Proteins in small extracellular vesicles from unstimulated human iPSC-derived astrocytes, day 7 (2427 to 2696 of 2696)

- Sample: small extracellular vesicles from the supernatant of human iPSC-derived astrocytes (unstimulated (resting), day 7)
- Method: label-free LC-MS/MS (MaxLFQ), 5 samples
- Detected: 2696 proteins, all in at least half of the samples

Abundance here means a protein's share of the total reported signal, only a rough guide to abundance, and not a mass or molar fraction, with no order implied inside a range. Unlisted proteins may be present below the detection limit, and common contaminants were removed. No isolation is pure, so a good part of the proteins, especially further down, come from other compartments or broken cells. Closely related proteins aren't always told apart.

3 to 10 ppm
Alanyl-tRNA editing protein Aarsd1 (AARSD1) [Q9BTE6]; Phospholipid-transporting ATPase ABCA3 (ABCA3) [Q99758]; ATP-binding cassette sub-family F member 3 (ABCF3) [Q9NUQ8]; Lysophosphatidylserine lipase ABHD12 (ABHD12) [Q8N2K0]; Actin-binding LIM protein 1 (ABLIM1) [O14639]; BRISC complex subunit Abraxas 2 (ABRAXAS2) [Q15018]; Ankyrin repeat and BTB/POZ domain-containing protein 2 (ABTB2) [Q8N961]; 3-ketoacyl-CoA thiolase, mitochondrial (ACAA2) [P42765].
Acetyl-CoA carboxylase 1 (ACACA) [Q13085]; Adenosine deaminase (ADA) [P00813]; Disintegrin and metalloproteinase domain-containing protein 15 (ADAM15) [Q13444]; Adhesion G protein-coupled receptor L1 (ADGRL1) [O94910]; Acireductone dioxygenase (ADI1) [Q9BV57]; ADP-ribosylhydrolase ARH3 (ADPRS) [Q9NX46]; Arf-GAP with GTPase, ANK repeat and PH domain-containing protein 1 (AGAP1) [Q9UPQ3]; Alkaline phosphatase, tissue-nonspecific isozyme (ALPL) [P05186].
Ankyrin-3 (ANK3) [Q12955]; AP-3 complex subunit sigma-1 (AP3S1) [Q92572]; Adenomatous polyposis coli protein (APC) [P25054]; Alpha-tubulin N-acetyltransferase 1 (ATAT1) [Q5SQI0]; Polyamine-transporting ATPase 13A2 (ATP13A2) [Q9NQ11]; Beta-1,4-glucuronyltransferase 1 (B4GAT1) [O43505]; Large proline-rich protein BAG6 (BAG6) [P46379]; Breast cancer anti-estrogen resistance protein 1 (BCAR1) [P56945].
Bcl-2-like protein 12 (BCL2L12) [Q9HB09]; Bone morphogenetic protein receptor type-1A (BMPR1A) [P36894]; Uncharacterized protein C1orf21 (C1orf21) [Q9H246]; Carbonic anhydrase 13 (CA13) [Q8N1Q1]; Calcium homeostasis modulator protein 5 (CALHM5) [Q8N5C1]; Calcium/calmodulin-dependent protein kinase type 1 (CAMK1) [Q14012]; Girdin (CCDC88A) [Q3V6T2]; Vacuolar fusion protein CCZ1 homolog B (CCZ1B/CCZ1) [P86790].
Cdc42 effector protein 4 (CDC42EP4) [Q9H3Q1]; Cyclin-dependent kinase 2 (CDK2) [P24941]; Centrosomal protein of 89 kDa (CEP89) [Q96ST8]; Cilia- and flagella-associated protein 20 (CFAP20) [Q9Y6A4]; H(+)/Cl(-) exchange transporter 3 (CLCN3) [P51790]; Clathrin interactor 1 (CLINT1) [Q14677]; Metal transporter CNNM2 (CNNM2) [Q9H8M5]; CB1 cannabinoid receptor-interacting protein 1 (CNRIP1) [Q96F85].
Collagen alpha-2(VI) chain (COL6A2) [P12110]; Serine/threonine-protein phosphatase CPPED1 (CPPED1) [Q9BRF8]; Lambda-crystallin homolog (CRYL1) [Q9Y2S2]; C-terminal-binding protein 1 (CTBP1) [Q13363]; Alpha-catulin (CTNNAL1) [Q9UBT7]; CTTNBP2 N-terminal-like protein (CTTNBP2NL) [Q9P2B4]; Disabled homolog 1 (DAB1) [O75553]; DDB1- and CUL4-associated factor 7 (DCAF7) [P61962].
Deoxycytidine kinase (DCK) [P27707]; Dynactin subunit 6 (DCTN6) [O00399]; Discoidin domain-containing receptor 2 (DDR2) [Q16832]; Dihydrofolate reductase (DHFR) [P00374]; DIS3-like exonuclease 2 (DIS3L2) [Q8IYB7]; Dihydrolipoyl dehydrogenase, mitochondrial (DLD) [P09622]; Dedicator of cytokinesis protein 11 (DOCK11) [Q5JSL3]; Deoxyhypusine hydroxylase (DOHH) [Q9BU89].
Protein DPCD (DPCD) [Q9BVM2]; Developmentally-regulated GTP-binding protein 2 (DRG2) [P55039]; Enhancer of mRNA-decapping protein 4 (EDC4) [Q6P2E9]; Selenocysteine-specific elongation factor (EEFSEC) [P57772]; Elongation factor-like GTPase 1 (EFL1) [Q7Z2Z2]; Translation initiation factor eIF2B subunit alpha (EIF2B1) [Q14232]; Translation initiation factor eIF2B subunit beta (EIF2B2) [P49770]; Eukaryotic translation initiation factor 3 subunit K (EIF3K) [Q9UBQ5].
EARP and GARP complex-interacting protein 1 (EIPR1) [Q53HC9]; ELAV-like protein 1 (ELAVL1) [Q15717]; Transcription and mRNA export factor ENY2 (ENY2) [Q9NPA8]; Endoplasmic reticulum-Golgi intermediate compartment protein 1 (ERGIC1) [Q969X5]; Ecotropic viral integration site 5 protein homolog (EVI5) [O60447]; Fasciculation and elongation protein zeta-2 (FEZ2) [Q9UHY8]; Filamin A-interacting protein 1-like (FILIP1L) [Q4L180]; Mitochondrial fission 1 protein (FIS1) [Q9Y3D6].
FERM domain-containing protein 4A (FRMD4A) [Q9P2Q2]; FERM domain-containing protein 6 (FRMD6) [Q96NE9]; Lysosomal alpha-glucosidase (GAA) [P10253]; Cyclin-G-associated kinase (GAK) [O14976]; Growth arrest-specific protein 6 (GAS6) [Q14393]; Lysosomal acid glucosylceramidase (GBA1) [P04062]; Glutamate--cysteine ligase catalytic subunit (GCLC) [P48506]; Golgi reassembly-stacking protein 2 (GORASP2) [Q9H8Y8].
Glutamate receptor ionotropic, delta-1 (GRID1) [Q9ULK0]; Trifunctional enzyme subunit alpha, mitochondrial (HADHA) [P40939]; Trifunctional enzyme subunit beta, mitochondrial (HADHB) [P55084]; Haloacid dehalogenase-like hydrolase domain-containing protein 2 (HDHD2) [Q9H0R4]; E3 ubiquitin-protein ligase HECTD1 (HECTD1) [Q9ULT8]; Porphobilinogen deaminase (HMBS) [P08397]; Homer protein homolog 3 (HOMER3) [Q9NSC5]; HCLS1-binding protein 3 (HS1BP3) [Q53T59].
Hydroxysteroid dehydrogenase-like protein 2 (HSDL2) [Q6YN16]; Hsp70-binding protein 1 (HSPBP1) [Q9NZL4]; Antiviral innate immune response effector IFIT1 (IFIT1) [P09914]; Interferon-induced protein with tetratricopeptide repeats 3 (IFIT3) [O14879]; Interferon alpha/beta receptor 1 (IFNAR1) [P17181]; Interferon gamma receptor 1 (IFNGR1) [P15260]; Intraflagellar transport protein 140 homolog (IFT140) [Q96RY7]; Intraflagellar transport protein 22 homolog (IFT22) [Q9H7X7].
Insulin-like growth factor-binding protein 7 (IGFBP7) [Q16270]; Inhibitor of nuclear factor kappa-B kinase-interacting protein (IKBIP) [Q70UQ0]; Interleukin-10 receptor subunit beta (IL10RB) [Q08334]; Interleukin enhancer-binding factor 3 (ILF3) [Q12906]; IQ motif and SEC7 domain-containing protein 1 (IQSEC1) [Q6DN90]; Inositol-trisphosphate 3-kinase B (ITPKB) [P27987]; KN motif and ankyrin repeat domain-containing protein 1 (KANK1) [Q14678]; Kazrin (KAZN) [Q674X7].
Far upstream element-binding protein 2 (KHSRP) [Q92945]; Kinesin-like protein KIF1B (KIF1B) [O60333]; Endoplasmic reticulum junction formation protein lunapark (LNPK) [Q9C0E8]; Lysophosphatidic acid receptor 2 (LPAR2) [Q9HBW0]; Alpha-2-macroglobulin receptor-associated protein (LRPAP1) [P30533]; U6 snRNA-associated Sm-like protein LSm2 (LSM2) [Q9Y333]; Lysophospholipase-like protein 1 (LYPLAL1) [Q5VWZ2]; Dual specificity mitogen-activated protein kinase kinase 3 (MAP2K3) [P46734].
Dual specificity mitogen-activated protein kinase kinase 4 (MAP2K4) [P45985]; Mitogen-activated protein kinase 14 (MAPK14) [Q16539]; Multiple epidermal growth factor-like domains protein 8 (MEGF8) [Q7Z7M0]; LRP chaperone MESD (MESD) [Q14696]; Methionine aminopeptidase 2 (METAP2) [P50579]; Ubiquitin carboxyl-terminal hydrolase MINDY-1 (MINDY1) [Q8N5J2]; Protein MIX23 (MIX23) [Q4VC31]; Molybdopterin synthase catalytic subunit (MOCS2) [O96007].
Protein MON2 homolog (MON2) [Q7Z3U7]; Myotubularin-related protein 9 (MTMR9) [Q96QG7]; Protein MTSS 2 (MTSS2) [Q765P7]; Maturin (MTURN) [Q8N3F0]; Unconventional myosin-XVIIIa (MYO18A) [Q92614]; Myogenesis-regulating glycosidase (MYORG) [Q6NSJ0]; N-alpha-acetyltransferase 25, NatB auxiliary subunit (NAA25) [Q14CX7]; Nuclear autoantigenic sperm protein (NASP) [P49321].
Neuron navigator 1 (NAV1) [Q8NEY1]; Serine/threonine-protein kinase Nek6 (NEK6) [Q9HC98]; Nuclear factor NF-kappa-B p105 subunit (NFKB1) [P19838]; NIF3-like protein 1 (NIF3L1) [Q9GZT8]; Neuroligin-2 (NLGN2) [Q8NFZ4]; Nuclear receptor-binding protein 2 (NRBP2) [Q9NSY0]; 5'(3')-deoxyribonucleotidase, cytosolic type (NT5C) [Q8TCD5]; Cytosolic Fe-S cluster assembly factor NUBP1 (NUBP1) [P53384].
Nucleobindin-2 (NUCB2) [P80303]; Bis(5'-nucleosyl)-tetraphosphatase [asymmetrical] (NUDT2) [P50583]; Protein numb homolog (NUMB) [P49757]; Nucleoporin Nup43 (NUP43) [Q8NFH3]; Nuclear pore glycoprotein p62 (NUP62) [P37198]; UDP-N-acetylglucosamine--peptide N-acetylglucosaminyltransferase 110 kDa subunit (OGT) [O15294]; Oxysterol-binding protein-related protein 6 (OSBPL6) [Q9BZF3]; Oxysterol-binding protein-related protein 9 (OSBPL9) [Q96SU4].
4'-phosphopantetheine phosphatase (PANK4) [Q9NVE7]; Poly [ADP-ribose] polymerase 1 (PARP1) [P09874]; Protein mono-ADP-ribosyltransferase PARP14 (PARP14) [Q460N5]; Phenazine biosynthesis-like domain-containing protein (PBLD) [P30039]; Platelet-derived growth factor C (PDGFC) [Q9NRA1]; Retrotransposon-derived protein PEG10 (PEG10) [Q86TG7]; E3 ubiquitin-protein ligase pellino homolog 2 (PELI2) [Q9HAT8]; Protein pelota homolog (PELO) [Q9BRX2].
Prohibitin-2 (PHB2) [Q99623]; Pleckstrin homology-like domain family B member 2 (PHLDB2) [Q86SQ0]; Type 1 phosphatidylinositol 4,5-bisphosphate 4-phosphatase (PIP4P1) [Q86T03]; Type 2 phosphatidylinositol 4,5-bisphosphate 4-phosphatase (PIP4P2) [Q8N4L2]; Pleckstrin homology domain-containing family G member 1 (PLEKHG1) [Q9ULL1]; Phosphopantothenate--cysteine ligase (PPCS) [Q9HAB8]; Liprin-alpha-2 (PPFIA2) [O75334]; Peptidyl-prolyl cis-trans isomerase D (PPID) [Q08752].
Protein phosphatase 1B (PPM1B) [O75688]; Protein phosphatase inhibitor 2 (PPP1R2/PPP1R2B) [P41236]; Serine/threonine-protein phosphatase 4 regulatory subunit 1 (PPP4R1) [Q8TF05]; Inactive tyrosine-protein kinase PRAG1 (PRAG1) [Q86YV5]; 5'-AMP-activated protein kinase subunit beta-1 (PRKAB1) [Q9Y478]; DNA-dependent protein kinase catalytic subunit (PRKDC) [P78527]; Proteasome subunit beta type-10 (PSMB10) [P40306]; Proteasome assembly chaperone 1 (PSMG1) [O95456].
Tyrosine-protein phosphatase non-receptor type 9 (PTPN9) [P43378]; Pentraxin-related protein PTX3 (PTX3) [P26022]; Transcriptional regulator protein Pur-beta (PURB) [Q96QR8]; Rab11 family-interacting protein 5 (RAB11FIP5) [Q9BXF6]; Ras-related protein Rab-24 (RAB24) [Q969Q5]; Ras-related protein Rab-33B (RAB33B) [Q9H082]; Ras-related protein Rab-39B (RAB39B) [Q96DA2]; Transcription factor p65 (RELA) [Q04206].
Regulator of G-protein signaling 19 (RGS19) [P49795]; Rho-related GTP-binding protein RhoQ (RHOQ) [P17081]; Rapamycin-insensitive companion of mTOR (RICTOR) [Q6R327]; RAB7A-interacting MON1-CCZ1 complex subunit 1 (RIMOC1) [A6NDU8]; Ras and Rab interactor 1 (RIN1) [Q13671]; Regulator of MON1-CCZ1 complex (RMC1) [Q96DM3]; E3 ubiquitin-protein ligase RNF130 (RNF130) [Q86XS8]; Ribosome-binding protein 1 (RRBP1) [Q9P2E9].
RWD domain-containing protein 1 (RWDD1) [Q9H446]; Phosphatidylinositol-3-phosphatase SAC1 (SACM1L) [Q9NTJ5]; Secernin-2 (SCRN2) [Q96FV2]; Syndecan-4 (SDC4) [P31431]; Serine dehydratase-like (SDSL) [Q96GA7]; Protein transport protein Sec61 subunit alpha isoform 1 (SEC61A1) [P61619]; SEC14 domain and spectrin repeat-containing protein 1 (SESTD1) [Q86VW0]; SH2 domain-containing adapter protein B (SHB) [Q15464].
Protein Shroom3 (SHROOM3) [Q8TF72]; SID1 transmembrane family member 2 (SIDT2) [Q8NBJ9]; Superkiller complex protein 2 (SKIC2) [Q15477]; Solute carrier family 2, facilitated glucose transporter member 10 (SLC2A10) [O95528]; Electroneutral sodium bicarbonate exchanger 1 (SLC4A8) [Q2Y0W8]; Cystine/glutamate transporter (SLC7A11) [Q9UPY5]; Sodium/calcium exchanger 1 (SLC8A1) [P32418]; Sodium/hydrogen exchanger 1 (SLC9A1) [P19634].
Solute carrier organic anion transporter family member 2A1 (SLCO2A1) [Q92959]; SLIT and NTRK-like protein 6 (SLITRK6) [Q9H5Y7]; Stromal membrane-associated protein 1 (SMAP1) [Q8IYB5]; Sorting nexin-33 (SNX33) [Q8WV41]; Spermatogenesis-associated protein 33 (SPATA33) [Q96N06]; Signal peptidase complex subunit 1 (SPCS1) [Q9Y6A9]; Signal peptidase complex subunit 2 (SPCS2) [Q15005]; Double-stranded RNA-binding protein Staufen homolog 1 (STAU1) [O95793].
Stromal interaction molecule 1 (STIM1) [Q13586]; Stonin-2 (STON2) [Q8WXE9]; Small ubiquitin-related modifier 1 (SUMO1) [P63165]; Surfeit locus protein 4 (SURF4) [O15260]; Sushi domain-containing protein 5 (SUSD5) [O60279]; Synapse-associated protein 1 (SYAP1) [Q96A49]; TAR DNA-binding protein 43 (TARDBP) [Q13148]; TBC1 domain family member 5 (TBC1D5) [Q92609].
TRPM8 channel-associated factor 1 (TCAF1) [Q9Y4C2]; Trans-Golgi network integral membrane protein 2 (TGOLN2) [O43493]; tRNA (guanine(6)-N(2))-methyltransferase THUMP3 (THUMPD3) [Q9BV44]; Talin rod domain-containing protein 1 (TLNRD1) [Q9H1K6]; Transmembrane 9 superfamily member 2 (TM9SF2) [Q99805]; Tomoregulin-2 (TMEFF2) [Q9UIK5]; Meckelin (TMEM67) [Q5HYA8]; Protein-tyrosine sulfotransferase 2 (TPST2) [O60704].
TNF receptor-associated factor 2 (TRAF2) [Q12933]; Tetraspanin-7 (TSPAN7) [P41732]; Tubulin--tyrosine ligase-like protein 12 (TTLL12) [Q14166]; Tubby-related protein 3 (TULP3) [O75386]; Thioredoxin domain-containing protein 12 (TXNDC12) [O95881]; Thioredoxin domain-containing protein 9 (TXNDC9) [O14530]; UDP-N-acetylhexosamine pyrophosphorylase-like protein 1 (UAP1L1) [Q3KQV9]; Ubiquitin-associated protein 1 (UBAP1) [Q9NZ09].
(E3-independent) E2 ubiquitin-conjugating enzyme (UBE2O) [Q9C0C9]; Ubiquitin carboxyl-terminal hydrolase 7 (USP7) [Q93009]; Synaptic vesicle membrane protein VAT-1 homolog-like (VAT1L) [Q9HCJ6]; Vam6/Vps39-like protein (VPS39) [Q96JC1]; Vacuolar protein sorting-associated protein 41 homolog (VPS41) [P49754]; Vacuolar protein sorting-associated protein 52 homolog (VPS52) [Q8N1B4]; Actin-binding protein WASF3 (WASF3) [Q9UPY6]; WASH complex subunit 2C (WASHC2C) [Q9Y4E1].
WD repeat and FYVE domain-containing protein 3 (WDFY3) [Q8IZQ1]; WD repeat-containing protein 35 (WDR35) [Q9P2L0]; WD repeat-containing protein 47 (WDR47) [O94967]; Y-box-binding protein 3 (YBX3) [P16989]; YTH domain-containing family protein 2 (YTHDF2) [Q9Y5A9]; CAAX prenyl protease 1 homolog (ZMPSTE24) [O75844].

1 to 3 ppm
Peroxisomal acyl-coenzyme A oxidase 1 (ACOX1) [Q15067]; DNA dC->dU-editing enzyme APOBEC-3C (APOBEC3C) [Q9NRW3]; Apolipoprotein L2 (APOL2) [Q9BQE5]; Rho GTPase-activating protein 42 (ARHGAP42) [A6NI28]; Rho guanine nucleotide exchange factor 26 (ARHGEF26) [Q96DR7]; DDRGK domain-containing protein 1 (DDRGK1) [Q96HY6]; ATP-dependent RNA helicase DHX29 (DHX29) [Q7Z478]; Dipeptidyl peptidase 9 (DPP9) [Q86TI2]; Fibrillin-2 (FBN2) [P35556]; Fructosamine-3-kinase (FN3K) [Q9H479]; Follistatin (FST) [P19883]; ADP-ribosylation factor-binding protein GGA3 (GGA3) [Q9NZ52].
Huntingtin (HTT) [P42858]; Phospholipid phosphatase-related protein type 3 (PLPPR3) [Q6T4P5]; Protein phosphatase 1 regulatory subunit 12C (PPP1R12C) [Q9BZL4]; Antiviral innate immune response receptor RIG-I (RIGI) [O95786]; Ribose-5-phosphate isomerase (RPIA) [P49247]; Superoxide dismutase [Mn], mitochondrial (SOD2) [P04179]; SRSF protein kinase 2 (SRPK2) [P78362]; STE20-related kinase adapter protein beta (STRADB) [Q9C0K7]; Apoptosis-stimulating of p53 protein 2 (TP53BP2) [Q13625]; Uridine phosphorylase 1 (UPP1) [Q16831]; Zinc finger protein 428 (ZNF428) [Q96B54].

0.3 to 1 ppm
HLA class I histocompatibility antigen, alpha chain E (HLA-E) [P13747].